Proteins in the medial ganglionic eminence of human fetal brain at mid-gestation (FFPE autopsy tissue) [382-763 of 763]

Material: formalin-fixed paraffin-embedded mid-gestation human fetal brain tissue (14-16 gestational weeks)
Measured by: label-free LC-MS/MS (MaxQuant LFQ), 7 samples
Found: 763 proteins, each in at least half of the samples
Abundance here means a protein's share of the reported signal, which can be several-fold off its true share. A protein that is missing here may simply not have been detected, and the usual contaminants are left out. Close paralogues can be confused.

Kinesin-like protein KIF2A (KIF2A): 83 ppm; AP-2 complex subunit beta (AP2B1): 83 ppm; Cytoplasmic FMR1-interacting protein 1 (CYFIP1): 83 ppm; Adenosylhomocysteinase (AHCY): 83 ppm; 4-trimethylaminobutyraldehyde dehydrogenase (ALDH9A1): 83 ppm; Heterogeneous nuclear ribonucleoprotein D-like (HNRNPDL): 82 ppm; Serine/threonine-protein kinase DCLK1 (DCLK1): 82 ppm; Small ribosomal subunit protein uS12 (RPS23): 82 ppm; 28 kDa heat- and acid-stable phosphoprotein (PDAP1): 82 ppm; Ras-related protein Rab-14 (RAB14): 80 ppm; Ribonuclease inhibitor (RNH1): 80 ppm; Ras-related protein Rab-5C (RAB5C): 79 ppm; Small ribosomal subunit protein eS6 (RPS6): 79 ppm; High mobility group protein B3 (HMGB3): 78 ppm; DNA topoisomerase 1 (TOP1): 78 ppm; Glypican-1 (GPC1): 78 ppm; C-1-tetrahydrofolate synthase, cytoplasmic (MTHFD1): 78 ppm; Non-selective voltage-gated ion channel VDAC2 (VDAC2): 77 ppm; Adenylate kinase isoenzyme 1 (AK1): 75 ppm; ATP-dependent RNA helicase A (DHX9): 75 ppm; ADP-sugar pyrophosphatase (NUDT5): 75 ppm; Acidic leucine-rich nuclear phosphoprotein 32 family member A (ANP32A): 75 ppm; Paralemmin-1 (PALM): 74 ppm; Proteasome subunit alpha type-1 (PSMA1): 74 ppm; Radixin (RDX): 74 ppm; Serine/arginine-rich splicing factor 11 (SRSF11): 73 ppm; SH3 domain-binding glutamic acid-rich-like protein 3 (SH3BGRL3): 73 ppm; LIM and SH3 domain protein 1 (LASP1): 73 ppm; Protein mago nashi homolog 2 (MAGOHB): 73 ppm; Protein DEK (DEK): 72 ppm.
Delta(3,5)-Delta(2,4)-dienoyl-CoA isomerase, mitochondrial (ECH1): 72 ppm; Dihydrolipoyllysine-residue succinyltransferase component of 2-oxoglutarate dehydrogenase complex, mitochondrial (DLST): 72 ppm; Spermidine synthase (SRM): 72 ppm; Ras-related protein Rap-1b (RAP1B/RAP1A/RAP1BL): 72 ppm; ATP-dependent 6-phosphofructokinase, liver type (PFKL): 71 ppm; Polypyrimidine tract-binding protein 2 (PTBP2): 70 ppm; Ras-related protein Rab-18 (RAB18): 70 ppm; Alpha-2-macroglobulin (A2M): 70 ppm; Dynactin subunit 1 (DCTN1): 69 ppm; Inosine-5'-monophosphate dehydrogenase 2 (IMPDH2): 69 ppm; Obg-like ATPase 1 (OLA1): 68 ppm; Aldo-keto reductase family 1 member A1 (AKR1A1): 68 ppm; Hepatoma-derived growth factor (HDGF): 68 ppm; Non-selective voltage-gated ion channel VDAC1 (VDAC1): 68 ppm; Trifunctional purine biosynthetic protein adenosine-3 (GART): 67 ppm; Heterogeneous nuclear ribonucleoprotein F (HNRNPF): 67 ppm; Heterogeneous nuclear ribonucleoprotein A3 (HNRNPA3): 66 ppm; Small ribosomal subunit protein eS21 (RPS21): 66 ppm; Large ribosomal subunit protein eL27 (RPL27): 66 ppm; Citrate synthase, mitochondrial (CS): 66 ppm; Complement C3 (C3): 66 ppm; Synaptic vesicle membrane protein VAT-1 homolog (VAT1): 65 ppm; Carbonyl reductase [NADPH] 1 (CBR1): 65 ppm; V-type proton ATPase subunit B, brain isoform (ATP6V1B2): 64 ppm; 2-iminobutanoate/2-iminopropanoate deaminase (RIDA): 63 ppm; Serine/threonine-protein phosphatase 2A 56 kDa regulatory subunit epsilon isoform (PPP2R5E): 63 ppm; Small ribosomal subunit protein eS4, X isoform (RPS4X): 63 ppm; Ran-specific GTPase-activating protein (RANBP1): 63 ppm; DNA replication licensing factor MCM2 (MCM2): 62 ppm; Adapter molecule crk (CRK): 62 ppm.
ADP/ATP translocase 3 (SLC25A6): 62 ppm; Ubiquitin-conjugating enzyme E2 variant 1 (UBE2V1): 62 ppm; Vacuolar protein sorting-associated protein 35 (VPS35): 62 ppm; C-terminal-binding protein 1 (CTBP1): 62 ppm; Glypican-2 (GPC2): 62 ppm; Insulin-like growth factor 2 mRNA-binding protein 1 (IGF2BP1): 62 ppm; Cell cycle and apoptosis regulator protein 2 (CCAR2): 61 ppm; Protein phosphatase 1 regulatory subunit 7 (PPP1R7): 61 ppm; Galectin-1 (LGALS1): 61 ppm; Coronin-1A (CORO1A): 61 ppm; DNA replication licensing factor MCM7 (MCM7): 60 ppm; Inositol-3-phosphate synthase 1 (ISYNA1): 60 ppm; Tubulin-folding cofactor B (TBCB): 60 ppm; U2 small nuclear ribonucleoprotein A' (SNRPA1): 59 ppm; S-adenosylmethionine synthase isoform type-2 (MAT2A): 59 ppm; Perilipin-3 (PLIN3): 59 ppm; Large ribosomal subunit protein eL14 (RPL14): 59 ppm; Proliferating cell nuclear antigen (PCNA): 59 ppm; Cytosolic acyl coenzyme A thioester hydrolase (ACOT7): 58 ppm; Alpha-aminoadipic semialdehyde dehydrogenase (ALDH7A1): 58 ppm; Adenosylhomocysteinase 3 (AHCYL2): 58 ppm; Apolipoprotein A-I (APOA1): 58 ppm; Jupiter microtubule associated homolog 2 (JPT2): 58 ppm; Ras-related protein Rab-10 (RAB10): 57 ppm; RNA-splicing ligase RtcB homolog (RTCB): 57 ppm; Phosphomevalonate kinase (PMVK): 57 ppm; Y-box-binding protein 1 (YBX1): 56 ppm; Catalase (CAT): 55 ppm; Nuclear mitotic apparatus protein 1 (NUMA1): 55 ppm; Host cell factor 1 (HCFC1): 54 ppm.
Bifunctional purine biosynthesis protein ATIC (ATIC): 54 ppm; Septin-9 (SEPTIN9): 54 ppm; Protein lin-7 homolog C (LIN7C/LIN7A): 54 ppm; Calcyclin-binding protein (CACYBP): 54 ppm; Coatomer subunit gamma-1 (COPG1): 54 ppm; Importin-9 (IPO9): 54 ppm; Inositol monophosphatase 1 (IMPA1): 54 ppm; Multifunctional methyltransferase subunit TRM112-like protein (TRMT112): 53 ppm; Cathepsin D (CTSD): 53 ppm; Neuronal-specific septin-3 (SEPTIN3): 53 ppm; ATP-dependent RNA helicase DDX3X (DDX3X/DDX3Y): 53 ppm; UTP--glucose-1-phosphate uridylyltransferase (UGP2): 53 ppm; ATP synthase F(1) complex subunit gamma, mitochondrial (ATP5F1C): 53 ppm; Ubiquitin thioesterase OTUB1 (OTUB1): 53 ppm; Transgelin-2 (TAGLN2): 52 ppm; Chromobox protein homolog 1 (CBX1): 52 ppm; Protein PAXX (PAXX): 51 ppm; D-aminoacyl-tRNA deacylase 1 (DTD1): 51 ppm; MYG1 exonuclease (MYG1): 51 ppm; Proteasome subunit alpha type-7 (PSMA7/PSMA8): 51 ppm; Protocadherin-16 (DCHS1): 51 ppm; Aspartate--tRNA ligase, cytoplasmic (DARS1): 50 ppm; Small ribosomal subunit protein eS12 (RPS12): 50 ppm; Ubiquitin-conjugating enzyme E2 G1 (UBE2G1): 49 ppm; Protein-L-isoaspartate(D-aspartate) O-methyltransferase (PCMT1): 49 ppm; Amino acid transporter heavy chain SLC3A2 (SLC3A2): 49 ppm; Kinesin-1 heavy chain (KIF5B): 49 ppm; UBX domain-containing protein 1 (UBXN1): 49 ppm; BTB/POZ domain-containing protein KCTD12 (KCTD12): 49 ppm; Alpha-2-HS-glycoprotein (AHSG): 49 ppm.
Neuromodulin (GAP43): 48 ppm; X-ray repair cross-complementing protein 5 (XRCC5): 48 ppm; Chromobox protein homolog 3 (CBX3): 48 ppm; Probable ATP-dependent RNA helicase DDX6 (DDX6): 48 ppm; Serine/threonine-protein phosphatase PP1-beta catalytic subunit (PPP1CB): 48 ppm; Eukaryotic translation initiation factor 3 subunit A (EIF3A): 48 ppm; KH domain-containing RNA-binding protein QKI (QKI): 48 ppm; RNA-binding protein FUS (FUS): 47 ppm; Thioredoxin (TXN): 47 ppm; Protein phosphatase 1 regulatory subunit 14B (PPP1R14B): 47 ppm; Transgelin-3 (TAGLN3): 46 ppm; Large ribosomal subunit protein uL13 (RPL13A/RPL13AP3): 46 ppm; Serine/threonine-protein kinase PAK 2 (PAK2): 46 ppm; Basigin (BSG): 46 ppm; Endothelial differentiation-related factor 1 (EDF1): 46 ppm; Splicing factor 3B subunit 2 (SF3B2): 46 ppm; Catenin beta-1 (CTNNB1): 46 ppm; Limbic system-associated membrane protein (LSAMP): 46 ppm; Calpain-1 catalytic subunit (CAPN1): 45 ppm; Dihydropteridine reductase (QDPR): 45 ppm; Na(+)/H(+) exchange regulatory cofactor NHE-RF1 (NHERF1): 45 ppm; E3 ubiquitin-protein ligase HUWE1 (HUWE1): 45 ppm; Glial fibrillary acidic protein (GFAP): 45 ppm; Proteasome subunit beta type-4 (PSMB4): 45 ppm; DNA-dependent protein kinase catalytic subunit (PRKDC): 44 ppm; UDP-glucose 6-dehydrogenase (UGDH): 44 ppm; Alpha-tubulin N-acetyltransferase 1 (ATAT1): 44 ppm; 26S proteasome regulatory subunit 6A (PSMC3): 44 ppm; Dynactin subunit 3 (DCTN3): 43 ppm; PITH domain-containing protein 1 (PITHD1): 43 ppm.
Heat shock protein 105 kDa (HSPH1): 43 ppm; Serine/threonine-protein phosphatase PP1-gamma catalytic subunit (PPP1CC): 43 ppm; Cytochrome c oxidase subunit 2 (MT-CO2): 42 ppm; Small ribosomal subunit protein eS24 (RPS24): 42 ppm; Serine hydroxymethyltransferase, mitochondrial (SHMT2): 42 ppm; Protein phosphatase 3 catalytic subunit alpha (PPP3CA): 42 ppm; Thioredoxin domain-containing protein 17 (TXNDC17): 42 ppm; Electron transfer flavoprotein subunit beta (ETFB): 42 ppm; Threonine--tRNA ligase 1, cytoplasmic (TARS1): 42 ppm; Dynamin-1 (DNM1): 41 ppm; Farnesyl pyrophosphate synthase (FDPS): 41 ppm; Chronophin (PDXP): 41 ppm; Guanine nucleotide-binding protein G(q) subunit alpha (GNAQ): 41 ppm; cAMP-dependent protein kinase catalytic subunit beta (PRKACB): 41 ppm; Alanine--tRNA ligase, cytoplasmic (AARS1): 41 ppm; NADH dehydrogenase [ubiquinone] iron-sulfur protein 3, mitochondrial (NDUFS3): 40 ppm; GTPase KRas (KRAS): 40 ppm; ADP/ATP translocase 2 (SLC25A5): 40 ppm; Low molecular weight phosphotyrosine protein phosphatase (ACP1): 40 ppm; Regulation of nuclear pre-mRNA domain-containing protein 1B (RPRD1B): 40 ppm; Centrosomal protein of 170 kDa (CEP170): 39 ppm; ATP-dependent RNA helicase DHX15 (DHX15): 39 ppm; Coronin-7 (CORO7): 39 ppm; Single-stranded DNA-binding protein, mitochondrial (SSBP1): 39 ppm; AP-2 complex subunit alpha-1 (AP2A1): 39 ppm; Proteasome subunit beta type-3 (PSMB3): 38 ppm; Eukaryotic translation initiation factor 2 subunit 3B (EIF2S3B/EIF2S3): 38 ppm; Protein disulfide-isomerase A4 (PDIA4): 38 ppm; Protein TFG (TFG): 38 ppm; Growth factor receptor-bound protein 2 (GRB2): 38 ppm.
Cytochrome b-c1 complex subunit Rieske, mitochondrial (UQCRFS1/UQCRFS1P1): 37 ppm; Protein RUFY3 (RUFY3): 37 ppm; RNA-binding protein FXR1 (FXR1): 37 ppm; Galectin-3-binding protein (LGALS3BP): 37 ppm; Vesicle-associated membrane protein-associated protein B/C (VAPB): 37 ppm; Endoplasmic reticulum resident protein 44 (ERP44): 37 ppm; Plectin (PLEC): 37 ppm; Contactin-1 (CNTN1): 37 ppm; Peroxisomal multifunctional enzyme type 2 (HSD17B4): 37 ppm; DnaJ homolog subfamily C member 9 (DNAJC9): 36 ppm; Ras GTPase-activating-like protein IQGAP1 (IQGAP1): 36 ppm; Eukaryotic translation initiation factor 4B (EIF4B): 36 ppm; Cleavage and polyadenylation specificity factor subunit 6 (CPSF6): 36 ppm; SUMO-activating enzyme subunit 2 (UBA2): 36 ppm; Syntaxin-binding protein 1 (STXBP1): 36 ppm; NADH-cytochrome b5 reductase 3 (CYB5R3): 36 ppm; Filamin-C (FLNC): 35 ppm; Ubiquitin-conjugating enzyme E2 K (UBE2K): 35 ppm; Septin-7 (SEPTIN7): 35 ppm; Epsin-1 (EPN1): 35 ppm; Clusterin (CLU): 35 ppm; Ester hydrolase C11orf54 (C11orf54): 35 ppm; Vesicle-fusing ATPase (NSF): 34 ppm; KH domain-containing, RNA-binding, signal transduction-associated protein 1 (KHDRBS1): 34 ppm; Reticulon-1 (RTN1): 34 ppm; Myristoylated alanine-rich C-kinase substrate (MARCKS): 34 ppm; V-type proton ATPase subunit G 2 (ATP6V1G2): 34 ppm; Ras GTPase-activating protein-binding protein 1 (G3BP1): 34 ppm; Alpha-1-antichymotrypsin (SERPINA3): 33 ppm; DNA damage-binding protein 1 (DDB1): 33 ppm.
Probable ATP-dependent RNA helicase DDX5 (DDX5): 33 ppm; Haloacid dehalogenase-like hydrolase domain-containing protein 2 (HDHD2): 33 ppm; Large ribosomal subunit protein eL34 (RPL34): 33 ppm; Amidophosphoribosyltransferase (PPAT): 32 ppm; 26S proteasome non-ATPase regulatory subunit 2 (PSMD2): 32 ppm; Ephrin type-A receptor 4 (EPHA4): 32 ppm; Xaa-Pro aminopeptidase 1 (XPNPEP1): 32 ppm; Coatomer subunit alpha (COPA): 32 ppm; Phosphoserine aminotransferase (PSAT1): 32 ppm; Eukaryotic translation initiation factor 2 subunit 1 (EIF2S1): 31 ppm; Transcription elongation factor A protein-like 3 (TCEAL3/TCEAL6/TCEAL5): 31 ppm; Immunoglobulin kappa constant (IGKC): 31 ppm; Serpin B6 (SERPINB6): 31 ppm; V-type proton ATPase catalytic subunit A (ATP6V1A): 30 ppm; Brevican core protein (BCAN): 30 ppm; Dolichyl-diphosphooligosaccharide--protein glycosyltransferase 48 kDa subunit (DDOST): 30 ppm; Spindlin-1 (SPIN1): 30 ppm; UV excision repair protein RAD23 homolog A (RAD23A): 30 ppm; cAMP-dependent protein kinase type II-beta regulatory subunit (PRKAR2B): 30 ppm; Ras-related protein Rab-5A (RAB5A): 30 ppm; Cofilin-2 (CFL2): 30 ppm; 14-3-3 protein beta/alpha (YWHAB): 29 ppm; Eukaryotic translation initiation factor 5 (EIF5): 29 ppm; Proto-oncogene tyrosine-protein kinase Src (SRC): 29 ppm; Elongation factor 1-beta (EEF1B2): 29 ppm; PEST proteolytic signal-containing nuclear protein (PCNP): 29 ppm; Peptidyl-prolyl cis-trans isomerase FKBP1A (FKBP1A): 29 ppm; Sorbitol dehydrogenase (SORD): 29 ppm; Sec1 family domain-containing protein 1 (SCFD1): 28 ppm; Adenylate kinase 2, mitochondrial (AK2): 28 ppm.
Heterogeneous nuclear ribonucleoprotein L (HNRNPL): 28 ppm; LEM domain-containing protein 2 (LEMD2): 28 ppm; Alpha-adducin (ADD1): 28 ppm; Copine-1 (CPNE1): 28 ppm; Glucose 1,6-bisphosphate synthase (PGM2L1): 28 ppm; Cleavage and polyadenylation specificity factor subunit 7 (CPSF7): 28 ppm; Lysine--tRNA ligase (KARS1): 28 ppm; WD40 repeat-containing protein SMU1 (SMU1): 28 ppm; Alpha-centractin (ACTR1A): 28 ppm; Huntingtin-interacting protein 1-related protein (HIP1R): 28 ppm; Protein C10 (C12orf57): 28 ppm; Oxidized purine nucleoside triphosphate hydrolase (NUDT1): 28 ppm; Ubiquitin carboxyl-terminal hydrolase 10 (USP10): 28 ppm; Vacuolar protein sorting-associated protein 4A (VPS4A): 28 ppm; RNA-binding protein 14 (RBM14): 28 ppm; Microtubule-associated protein RP/EB family member 1 (MAPRE1): 27 ppm; Cellular retinoic acid-binding protein 1 (CRABP1): 27 ppm; Beta-adducin (ADD2): 27 ppm; Staphylococcal nuclease domain-containing protein 1 (SND1): 27 ppm; Programmed cell death 6-interacting protein (PDCD6IP): 27 ppm; Eukaryotic translation initiation factor 3 subunit F (EIF3F): 27 ppm; Trafficking protein particle complex subunit 3 (TRAPPC3): 27 ppm; ATPase GET3 (GET3): 27 ppm; Microtubule-actin cross-linking factor 1, isoforms 1/2/3/4/5 (MACF1): 27 ppm; ATP-dependent 6-phosphofructokinase, muscle type (PFKM): 26 ppm; Peptidyl-prolyl cis-trans isomerase FKBP3 (FKBP3): 26 ppm; Sarcoplasmic/endoplasmic reticulum calcium ATPase 2 (ATP2A2): 26 ppm; Ras-related protein Rab-5B (RAB5B): 26 ppm; Cyclin-dependent kinase 6 (CDK6): 26 ppm; Splicing factor U2AF 65 kDa subunit (U2AF2): 26 ppm.
Receptor-type tyrosine-protein phosphatase zeta (PTPRZ1): 26 ppm; Aldehyde dehydrogenase, mitochondrial (ALDH2): 26 ppm; Protein LZIC (LZIC): 26 ppm; L-xylulose reductase (DCXR): 25 ppm; Endoplasmic reticulum resident protein 29 (ERP29): 25 ppm; Serine/threonine-protein kinase DCLK2 (DCLK2): 25 ppm; Immunoglobulin-binding protein 1 (IGBP1): 25 ppm; Hexokinase-1 (HK1): 25 ppm; Syntaxin-12 (STX12): 25 ppm; Kininogen-1 (KNG1): 25 ppm; Lethal(2) giant larvae protein homolog 1 (LLGL1): 24 ppm; Methyl-CpG-binding protein 2 (MECP2): 24 ppm; Sideroflexin-1 (SFXN1): 24 ppm; Aconitate hydratase, mitochondrial (ACO2): 24 ppm; Glyoxylate reductase/hydroxypyruvate reductase (GRHPR): 24 ppm; SWI/SNF-related matrix-associated actin-dependent regulator of chromatin subfamily E member 1 (SMARCE1): 24 ppm; Aspartate aminotransferase, mitochondrial (GOT2): 24 ppm; Shootin-1 (SHTN1): 24 ppm; SWI/SNF-related matrix-associated actin-dependent regulator of chromatin subfamily A member 5 (SMARCA5): 24 ppm; COP9 signalosome complex subunit 8 (COPS8): 24 ppm; Protein O-GlcNAcase (OGA): 23 ppm; Thioredoxin-dependent peroxide reductase, mitochondrial (PRDX3): 23 ppm; Methanethiol oxidase (SELENBP1): 23 ppm; Methylthioribose-1-phosphate isomerase (MRI1): 23 ppm; Plastin-3 (PLS3/PLS1): 23 ppm; 26S proteasome regulatory subunit 7 (PSMC2): 23 ppm; Isochorismatase domain-containing protein 1 (ISOC1): 23 ppm; Protein disulfide-isomerase (P4HB): 22 ppm; Platelet-activating factor acetylhydrolase IB subunit beta (PAFAH1B1): 22 ppm; Sorcin (SRI): 22 ppm.
Large ribosomal subunit protein eL29 (RPL29): 22 ppm; Vitronectin (VTN): 21 ppm; Receptor-type tyrosine-protein phosphatase F (PTPRF): 21 ppm; Pigment epithelium-derived factor (SERPINF1): 21 ppm; Pyridoxal kinase (PDXK): 21 ppm; Sedoheptulokinase (SHPK): 20 ppm; 116 kDa U5 small nuclear ribonucleoprotein component (EFTUD2): 20 ppm; Glycine--tRNA ligase (GARS1): 20 ppm; Eukaryotic initiation factor 4A-III (EIF4A3): 20 ppm; Leucine-rich repeat-containing protein 40 (LRRC40): 20 ppm; DNA-3-methyladenine glycosylase (MPG): 20 ppm; Diphosphomevalonate decarboxylase (MVD): 20 ppm; Diablo IAP-binding mitochondrial protein (DIABLO): 20 ppm; Leucine--tRNA ligase, cytoplasmic (LARS1): 20 ppm; cAMP-dependent protein kinase type II-alpha regulatory subunit (PRKAR2A): 20 ppm; Sodium/potassium-transporting ATPase subunit alpha-1 (ATP1A1): 20 ppm; Acetyl-CoA acetyltransferase, cytosolic (ACAT2): 19 ppm; Prefoldin subunit 6 (PFDN6): 19 ppm; 26S proteasome regulatory subunit 10B (PSMC6): 19 ppm; Exosome complex component MTR3 (EXOSC6): 19 ppm; Tropomyosin alpha-1 chain (TPM1): 19 ppm; Pterin-4-alpha-carbinolamine dehydratase (PCBD1): 19 ppm; Filamin-B (FLNB): 19 ppm; Eukaryotic peptide chain release factor subunit 1 (ETF1): 18 ppm; Cell division control protein 42 homolog (CDC42): 18 ppm; Hypoxia up-regulated protein 1 (HYOU1): 18 ppm; Ragulator complex protein LAMTOR1 (LAMTOR1): 18 ppm; Microtubule cross-linking factor 3 (MTCL3): 18 ppm; ATP-dependent RNA helicase DDX1 (DDX1): 18 ppm; TAR DNA-binding protein 43 (TARDBP): 17 ppm.
Flotillin-1 (FLOT1): 17 ppm; Mitochondrial import inner membrane translocase subunit Tim8 A (TIMM8A): 17 ppm; TP53-binding protein 1 (TP53BP1): 17 ppm; Rap1 GTPase-GDP dissociation stimulator 1 (RAP1GDS1): 17 ppm; Poly(U)-binding-splicing factor PUF60 (PUF60): 17 ppm; Transcriptional activator protein Pur-alpha (PURA): 17 ppm; Eukaryotic translation initiation factor 3 subunit C (EIF3C/EIF3CL): 16 ppm; Immunoglobulin superfamily member 3 (IGSF3): 16 ppm; Band 4.1-like protein 3 (EPB41L3): 16 ppm; Protein SGT1 homolog (SUGT1): 16 ppm; Ras-related protein Rab-6B (RAB6B): 16 ppm; Prolyl endopeptidase (PREP): 16 ppm; Glutathione synthetase (GSS): 16 ppm; Catechol O-methyltransferase (COMT): 15 ppm; Unconventional myosin-XVIIIa (MYO18A): 15 ppm; Fibrinogen alpha chain (FGA): 15 ppm; Eukaryotic translation initiation factor 1A, X-chromosomal (EIF1AX/EIF1AY): 15 ppm; Large ribosomal subunit protein eL20 (RPL18A): 15 ppm; Ras-related protein Rab-3A (RAB3A): 15 ppm; Protein canopy homolog 2 (CNPY2): 14 ppm; Ran-binding protein 3 (RANBP3): 14 ppm; Splicing factor 3B subunit 4 (SF3B4): 14 ppm; Mapk-regulated corepressor-interacting protein 1 (MCRIP1): 14 ppm; Syntaxin-1B (STX1B): 14 ppm; UMP-CMP kinase (CMPK1): 14 ppm; Plexin-A4 (PLXNA4): 14 ppm; Immunoglobulin superfamily member 8 (IGSF8): 14 ppm; Zinc finger protein 428 (ZNF428): 13 ppm; Dynactin subunit 4 (DCTN4): 13 ppm; 3-mercaptopyruvate sulfurtransferase (MPST): 13 ppm.
Cancer-related nucleoside-triphosphatase (NTPCR): 13 ppm; UPF0449 protein C19orf25 (C19orf25): 13 ppm; Integrin-linked kinase-associated serine/threonine phosphatase 2C (ILKAP): 13 ppm; Sodium/potassium-transporting ATPase subunit alpha-2 (ATP1A2): 13 ppm; Elongation factor Tu, mitochondrial (TUFM): 12 ppm; Diphosphoinositol polyphosphate phosphohydrolase 3-beta (NUDT11/NUDT10): 12 ppm; Twinfilin-2 (TWF2): 12 ppm; Prelamin-A/C (LMNA): 11 ppm; Lysosomal alpha-glucosidase (GAA): 11 ppm; Talin-1 (TLN1): 11 ppm; Tripeptidyl-peptidase 1 (TPP1): 11 ppm; Gephyrin (GPHN): 11 ppm; A-kinase anchor protein 12 (AKAP12): 10 ppm; Fibronectin (FN1): 10 ppm; Gamma-adducin (ADD3): 9.9 ppm; Collagen alpha-1(VI) chain (COL6A1): 9.3 ppm; Myosin-9 (MYH9): 8.4 ppm; V-type proton ATPase subunit D (ATP6V1D): 7.7 ppm; Tight junction protein 1 (TJP1): 7.4 ppm; 2',3'-cyclic-nucleotide 3'-phosphodiesterase (CNP): 5.2 ppm; Collagen alpha-3(VI) chain (COL6A3): 3.8 ppm; Neuroblast differentiation-associated protein AHNAK (AHNAK): 3.5 ppm.